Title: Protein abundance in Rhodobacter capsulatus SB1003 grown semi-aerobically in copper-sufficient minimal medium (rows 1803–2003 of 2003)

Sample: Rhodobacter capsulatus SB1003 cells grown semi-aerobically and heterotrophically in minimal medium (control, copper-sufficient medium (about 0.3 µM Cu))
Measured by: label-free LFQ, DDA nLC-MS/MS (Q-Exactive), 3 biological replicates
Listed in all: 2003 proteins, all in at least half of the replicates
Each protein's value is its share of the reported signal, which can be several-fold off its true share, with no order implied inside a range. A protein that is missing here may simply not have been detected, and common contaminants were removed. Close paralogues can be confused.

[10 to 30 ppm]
allA (Ureidoglycolate lyase)
ate (D5ALT5_RHOCB Putative arginyl-tRNA--protein transferase)
bchO (D5ANT6_RHOCB Magnesium-chelatase, BchO)
bglA (D5AU75_RHOCB Beta-glucosidase)
cbbR2 (D5AUE1_RHOCB RuBisCO operon transcriptional regulator CbbR-2)
cobF (D5AV00_RHOCB Precorrin-6A synthase (Deacetylating))
cobP (D5AV19_RHOCB Bifunctional cobinamide kinase/cobinamide phosphate guanyltransferase protein CobP)
comM (D5AMT6_RHOCB Competence protein ComM)
dctM3 (D5AQF7_RHOCB TRAP C4-dicarboxylate transport system permease, DctM-3 subunit)
dctQ2 (D5ATK0_RHOCB Tripartite ATP-independent periplasmic transporter, DctQ-2 component)
draG (D5AQF5_RHOCB ADP-ribosyl-[dinitrogen reductase] hydrolase)
drpA (D5AQN3_RHOCB DNA protecting protein DprA)
exoD (D5AQD2_RHOCB Exopolysaccharide synthesis, ExoD)
fabF2 (D5AUH6_RHOCB 3-oxoacyl-[acyl-carrier-protein] synthase II-2)
flgA (D5ASZ7_RHOCB Flagella basal body P-ring formation protein FlgA)
fliE (D5ATD1_RHOCB Flagellar hook-basal body complex protein FliE)
frlD (D5AVD0_RHOCB Fructoselysine kinase)
gph1 (D5AM28_RHOCB Phosphoglycolate phosphatase-1)
gppA (D5ATS3_RHOCB Guanosine-5-triphosphate,3-diphosphate pyrophosphatase)
hda (D5APK4_RHOCB DnaA-like protein Hda)
hmgL (D5ATH1_RHOCB Hydroxymethylglutaryl-CoA lyase)
hsdM2 (D5ASI4_RHOCB Type I restriction-modification system RcaSBIIIP, M subunit)
hsdM3 (D5AUN5_RHOCB Type I restriction-modification system RcaSBIV, M subunit)
hypD (D5APH3_RHOCB Hydrogenase expression/formation protein HypD)
kdtA1 (D5ALD9_RHOCB 3-deoxy-D-manno-octulosonic-acid transferase-1)
kefC2 (D5AQF3_RHOCB Glutathione-regulated potassium-efflux system protein KefC-2)
manB (D5AUN9_RHOCB Phosphomannomutase)
mccB (D5ATG8_RHOCB Methylcrotonoyl-CoA carboxylase, beta subunit)
mcpC (D5ATS7_RHOCB Methyl-accepting chemotaxis protein McpC)
mcr (D5AU48_RHOCB Alpha-methylacyl-CoA racemase)
metH2 (D5AS54_RHOCB Methionine synthase, B subunit-1)
miaA (D5ATT0_RHOCB tRNA dimethylallyltransferase)
moaC (D5ALM9_RHOCB Cyclic pyranopterin monophosphate synthase accessory protein)
nifA1 (Nif-specific regulatory protein)
nikR (D5ANM2_RHOCB Nickel-responsive regulator NikR)
nnrE (NAD(P)H-hydrate epimerase)
ppaA (D5ANS8_RHOCB Regulatory protein PpaA)
priA (D5ARD0_RHOCB Primosomal protein N)
proV2 (D5AVM5_RHOCB Glycine betaine/L-proline ABC transporter, ATP-binding protein ProV-2)
puuD (D5ATF4_RHOCB Gamma-glutamyl-gamma-aminobutyrate hydrolase)
rbsC (D5AUX3_RHOCB Ribose ABC transporter, permease protein)
RCAP_rcc00011 (D5AKD4_RHOCB Secretion protein, HlyD family)
RCAP_rcc00041 (tRNA threonylcarbamoyladenosine biosynthesis protein TsaE)
RCAP_rcc00122 (Glycosyl transferase family 2)
RCAP_rcc00150 (Heme utilization cystosolic carrier protein HutX)
RCAP_rcc00261 (L,D-TPase catalytic domain-containing protein)
RCAP_rcc00351 (D5AM46_RHOCB Histidine kinase)
RCAP_rcc00382 (MnmC-like methyltransferase domain-containing protein)
RCAP_rcc00392 (D5AM87_RHOCB Conserved domain protein)
RCAP_rcc00411 (D5AMN7_RHOCB Peptidase, S58 family)
RCAP_rcc00418 (D5AMP4_RHOCB Transcriptional regulator, TetR family)
RCAP_rcc00419 (D5AMP5_RHOCB NADH:flavin oxidoreductase/NADH oxidase)
RCAP_rcc00495 (D5AMX1_RHOCB Glyoxalase/bleomycin resistance protein/dioxygenase)
RCAP_rcc00525 (Uncharacterized protein)
RCAP_rcc00595 (DUF58 domain-containing protein)
RCAP_rcc00598 (D5ANK9_RHOCB Peptidase, M20 family, amidohydrolase)
RCAP_rcc00652 (D5ANR3_RHOCB Histidine kinase)
RCAP_rcc00805 (D5APJ8_RHOCB Acetyltransferase, GNAT family)
RCAP_rcc00961 (Uncharacterized protein)
RCAP_rcc01035 (D5AQY9_RHOCB Conserved domain protein)
RCAP_rcc01039 (Uncharacterized protein)
RCAP_rcc01041 (YtxH domain-containing protein)
RCAP_rcc01078 (D5AR32_RHOCB SH3 domain protein)
RCAP_rcc01094 (D5ARI3_RHOCB Flavin-nucleotide-binding protein)
RCAP_rcc01134 (D5ARM1_RHOCB Transcriptional regulator, Fur family)
RCAP_rcc01140 (Metallopeptidase family protein)
RCAP_rcc01342 (D5ASJ9_RHOCB Iron siderophore/cobalamin ABC transporter, periplasmic iron siderophore/cobalamin-binding protein)
RCAP_rcc01392 (D5AT31_RHOCB Peptidase, S58 family)
RCAP_rcc01445 (D5AT83_RHOCB TonB-dependent receptor)
RCAP_rcc01448 (Cytoskeleton protein RodZ-like C-terminal domain-containing protein)
RCAP_rcc01463 (Uncharacterized protein)
RCAP_rcc01486 (Gamma-glutamyl kinase)
RCAP_rcc01487 (D5ATC5_RHOCB Glutathione-dependent formaldehyde-activating enzyme family protein)
RCAP_rcc01524 (Uncharacterized protein)
RCAP_rcc01561 (D5ATL7_RHOCB Transcriptional regulator, Crp/Fnr family)
RCAP_rcc01611 (D5ATR7_RHOCB Peptidase, M48 family)
RCAP_rcc01612 (VWA domain-containing protein)
RCAP_rcc01636 (LpxI family protein)
RCAP_rcc01646 (D5ATV2_RHOCB Cytochrome c domain protein)
RCAP_rcc01659 (GfdT protein)
RCAP_rcc01688 (Gene transfer agent protein)
RCAP_rcc01757 (D5AU63_RHOCB Phytoene synthase family protein)
RCAP_rcc01825 (D5AUD1_RHOCB Hydrolase, HAD superfamily)
RCAP_rcc01865 (DUF6456 domain-containing protein)
RCAP_rcc01937 (Sulfotransferase family protein)
RCAP_rcc01950 (D5AUQ5_RHOCB Polysaccharide biosynthesis/export protein family)
RCAP_rcc01968 (D5AUS3_RHOCB Zinc peptidase family protein)
RCAP_rcc02081 (D5AV42_RHOCB MaoC family protein)
RCAP_rcc02138 (Threonine/serine exporter-like N-terminal domain-containing protein)
RCAP_rcc02140 (D5AV88_RHOCB Extracellular ligand-binding receptor)
RCAP_rcc02149 (DUF1223 domain-containing protein)
RCAP_rcc02156 (DUF6314 domain-containing protein)
RCAP_rcc02216 (Sulfotransferase family protein)
RCAP_rcc02320 (Hedgehog/Intein (Hint) domain-containing protein)
RCAP_rcc02345 (Uncharacterized protein)
RCAP_rcc02374 (D5ALP3_RHOCB Transcriptional regulator, LacI family)
RCAP_rcc02391 (Uncharacterized protein)
RCAP_rcc02466 (YgjP-like metallopeptidase domain-containing protein)
RCAP_rcc02499 (D5AMF3_RHOCB ABC transporter, permease protein)
RCAP_rcc02545 (D5AMJ9_RHOCB Histidine kinase)
RCAP_rcc02546 (D5AMK0_RHOCB Two component transcriptional regulator, winged helix family)
RCAP_rcc02577 (D5AMN1_RHOCB Phage integrase)
RCAP_rcc02580 (D5AN20_RHOCB Metallo-beta-lactamase family protein)
RCAP_rcc02592 (D5AN32_RHOCB Histidine kinase)
RCAP_rcc02633 (DUF3572 family protein)
RCAP_rcc02639 (D5AN79_RHOCB Hydrolase, NUDIX family)
RCAP_rcc02665 (D5ANA5_RHOCB Hemolysin-type calcium-binding repeat family protein)
RCAP_rcc02675 (D5ANB5_RHOCB Transcriptional regulator, MarR family)
RCAP_rcc02678 (Uncharacterized protein)
RCAP_rcc02829 (HlyC/CorC family transporter)
RCAP_rcc02984 (DUF2125 domain-containing protein)
RCAP_rcc03071 (D5AQK6_RHOCB Membrane protein, putative)
RCAP_rcc03086 (Protein EcsC)
RCAP_rcc03087 (D5AQM2_RHOCB Acetyltransferase, GNAT family)
RCAP_rcc03088 (D5AQM3_RHOCB Flavin reductase domain protein, FMN-binding protein)
RCAP_rcc03105 (D5AQP0_RHOCB Oxidoreductase, short-chain dehydrogenase/reductase family)
RCAP_rcc03148 (DUF306 domain-containing protein)
RCAP_rcc03225 (D5ARE4_RHOCB NAD-dependent epimerase/dehydratase family protein)
RCAP_rcc03238 (TIGR02186 family protein)
RCAP_rcc03332 (D5AS34_RHOCB UPF0434 protein RCAP_rcc03332)
RCAP_rcp00124 (D5AVP4_RHOCB Biotin/lipoyl attachment domain protein)
RCAP_rcp00136 (D5AVQ6_RHOCB Transcriptional regulator, HutP family)
ruvA (D5ARD6_RHOCB Holliday junction ATP-dependent DNA helicase RuvA)
sdaA (D5ALR3_RHOCB L-serine ammonia-lyase)
thrB (D5ASV5_RHOCB Homoserine kinase)
ttcA (D5AM42_RHOCB tRNA 2-thiocytidine biosynthesis protein TtcA)
ubiA (D5AM82_RHOCB 4-hydroxybenzoate octaprenyltransferase)
ureC (D5AS86_RHOCB Urease subunit alpha)
xseA (D5ALR1_RHOCB Exodeoxyribonuclease 7 large subunit)

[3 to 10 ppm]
amtB (D5ASL9_RHOCB Ammonium transporter)
ansB (D5AVC8_RHOCB Asparaginase)
betI (D5AQ74_RHOCB HTH-type transcriptional regulator BetI)
birA1 (D5ATJ4_RHOCB Biotin--[acetyl-CoA-carboxylase] ligase-1)
cobZ (D5AUZ5_RHOCB Precorrin 3B synthase CobZ)
dctR3 (D5AQG1_RHOCB C4-dicarboxylate transport transcriptional regulatory protein DctR-3)
frc (D5AN85_RHOCB Formyl-CoA transferase)
fruK (D5AMJ6_RHOCB Phosphofructokinase)
gph4 (D5ALN7_RHOCB Phosphoglycolate phosphatase-4)
hupV (D5APF8_RHOCB Uptake hydrogenase, large subunit)
livH1 (D5AUG2_RHOCB Branched-chain amino acid ABC transporter, permease protein LivH-1)
livM1 (D5AUG3_RHOCB Branched-chain amino acid ABC transporter, permease protein LivM-1)
mntR (D5ANL3_RHOCB Transcriptional regulator MntR)
motB (D5AUZ2_RHOCB Chemotaxis protein MotB)
mrdA (D5APJ3_RHOCB Peptidoglycan glycosyltransferase)
mreC (D5APJ5_RHOCB Rod shape-determining protein MreC)
mutM (D5ATE5_RHOCB Formamidopyrimidine-DNA glycosylase)
nosD (D5AVJ5_RHOCB Nitrous oxide maturation protein NosD)
nrdD (D5AS44_RHOCB Anaerobic ribonucleoside-triphosphate reductase)
ntrB (Sensory histidine kinase/phosphatase NtrB)
RCAP_rcc00039 (D5AKG2_RHOCB Nucleotidyltransferase family protein)
RCAP_rcc00181 (D5AL90_RHOCB Response regulator receiver domain/protein phosphatase 2C domain protein)
RCAP_rcc00254 (D5ALG3_RHOCB HI0933-like protein)
RCAP_rcc00346 (D5AM41_RHOCB Diguanylate cyclase/phosphodiesterase family protein)
RCAP_rcc00365 (Sulfotransferase family protein)
RCAP_rcc00414 (DUF1178 family protein)
RCAP_rcc00426 (Phosphomannomutase)
RCAP_rcc00530 (Uncharacterized protein)
RCAP_rcc00749 (D5APE2_RHOCB Transcriptional regulator, LysR family)
RCAP_rcc00853 (Uncharacterized protein)
RCAP_rcc00890 (Twin-arginine translocation pathway signal protein)
RCAP_rcc00956 (Uncharacterized protein)
RCAP_rcc01101 (D5ARI9_RHOCB HipA domain protein)
RCAP_rcc01278 (D5ASE2_RHOCB Conserved domain protein)
RCAP_rcc01492 (YcxB family protein)
RCAP_rcc01647 (D5ATV3_RHOCB ABC transporter, periplasmic substrate-binding protein)
RCAP_rcc01683 (D5ATY9_RHOCB Terminase-like family protein)
RCAP_rcc01877 (D5AUI3_RHOCB Membrane protein, putative)
RCAP_rcc01886 (D5AUJ2_RHOCB Metal dependent phosphohydrolase)
RCAP_rcc01906 (L-ornithine N(alpha)-acyltransferase)
RCAP_rcc01932 (D5AUN7_RHOCB Glycosyl transferase, family 4)
RCAP_rcc02031 (Cytochrome c domain-containing protein)
RCAP_rcc02055 (Threonine kinase)
RCAP_rcc02062 (D5AV24_RHOCB Heat shock protein, Hsp70 family)
RCAP_rcc02109 (DUF411 domain-containing protein)
RCAP_rcc02110 (D5AV58_RHOCB Multicopper oxidase family protein)
RCAP_rcc02217 (D5AKV7_RHOCB Glycosyl transferase, group 1)
RCAP_rcc02260 (D5AL00_RHOCB Methyltransferase, type 11 family)
RCAP_rcc02381 (Cell division protein FtsL)
RCAP_rcc02433 (Thioesterase domain-containing protein)
RCAP_rcc02455 (D5AMA9_RHOCB FAD dependent oxidoreductase)
RCAP_rcc02463 (D5AMB7_RHOCB Hemolysin-type calcium-binding repeat family protein)
RCAP_rcc02488 (Hedgehog/Intein (Hint) domain-containing protein)
RCAP_rcc02588 (D5AN28_RHOCB Membrane protein, putative)
RCAP_rcc02636 (Dihydroorotate dehydrogenase)
RCAP_rcc02676 (D5ANB6_RHOCB TPR repeat domain protein)
RCAP_rcc02781 (D5AP05_RHOCB FAD dependent oxidoreductase)
RCAP_rcc02883 (D5APP3_RHOCB Transcriptional regulator, DeoR family)
RCAP_rcc02968 (Glycosyl transferase)
RCAP_rcc03043 (DUF560 domain-containing protein)
RCAP_rcc03052 (D5AQI7_RHOCB Conserved domain protein)
RCAP_rcc03299 (Uncharacterized protein)
RCAP_rcc03383 (D5ASL6_RHOCB Transcriptional regulator, MarR family)
RCAP_rcc03474 (D5ASV7_RHOCB Class I peptide chain release factor)
RCAP_rcp00096 (D5AVL7_RHOCB Transcriptional regulator, LysR family)
RCAP_rcp00105 (D5AVM6_RHOCB Transcriptional regulator, XRE family)
RCAP_rcp00107 (D5AVM7_RHOCB Transcriptional regulator, Crp/Fnr family)
rnhB (D5ALB1_RHOCB Ribonuclease HII)
tatC (Sec-independent protein translocase protein TatC)

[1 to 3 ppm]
glcE (D5APN0_RHOCB Glycolate dehydrogenase, subunit GlcE)
RCAP_rcc00048 (Uncharacterized protein RCAP_rcc00048)
RCAP_rcc00807 (D5APK0_RHOCB Endonuclease/exonuclease/phosphatase family protein)